Title: Coiled-coil domain-containing protein 30 (Ccdc30), Mus musculus [Q8BVF4]

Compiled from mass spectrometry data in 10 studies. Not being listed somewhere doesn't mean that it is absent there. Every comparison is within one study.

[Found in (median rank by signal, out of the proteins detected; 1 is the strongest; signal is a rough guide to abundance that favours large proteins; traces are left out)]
peritoneal fluid — no. 55 of 160 (1 study)
femur — no. 1400 of 6200 (1 study)
forearm bone — no. 1800 of 6400 (1 study)
pelvis — no. 1800 of 6100 (1 study)
bone marrow-derived macrophages — no. 3600 of 6100 (1 study)
cerebral cortex — no. 3900 of 6600 (1 study)
thalamus — no. 4600 of 8800 (1 study)
testis — no. 3900 of 5900 (1 study)
ML-1 cells — no. 4900 of 7100 (1 study)

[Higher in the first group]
sorted male germ cells from mouse testis; early diplotene vs late pachytene spermatocytes: 2.3-fold (n=3)

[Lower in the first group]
medium conditioned for 24 h by gonadal white adipose tissue adipocytes from high-fat-diet-fed mice; medium from Atg7 knockout adipocytes vs medium from wild type adipocytes, both on high-fat diet: 1.7-fold (n=4)
CD11b-positive microglia isolated from cerebrum of mice; APP NL-G-F knock-in vs wild type, 12 months old: 1.7-fold (n=3)
sorted male germ cells from mouse testis; round spermatids vs late diplotene spermatocytes: 1.8-fold (n=3)